**Protocadherin beta 7 (Pcdhb7) in Mus musculus**

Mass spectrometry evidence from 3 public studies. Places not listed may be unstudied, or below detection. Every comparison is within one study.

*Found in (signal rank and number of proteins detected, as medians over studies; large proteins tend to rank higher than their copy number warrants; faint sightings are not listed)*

cerebral cortex  no. 4100 of 6300 (1 study)
hippocampal neurons  no. 4800 of 8000 (1 study)

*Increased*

medium conditioned for 24 h by gonadal white adipose tissue adipocytes from high-fat-diet-fed mice | medium from Atg7 knockout adipocytes vs medium from wild type adipocytes, both on high-fat diet | 3.8× (n=4)

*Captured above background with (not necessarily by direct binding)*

primary hippocampal neurons from wild-type neonatal mice cultured to DIV12, biotinylated by antibody-guided proximity labeling | anti-IgLON5 antibody-induced IgLON5 cluster proximity labeling vs control IgG labeling | 5.6× (n=4)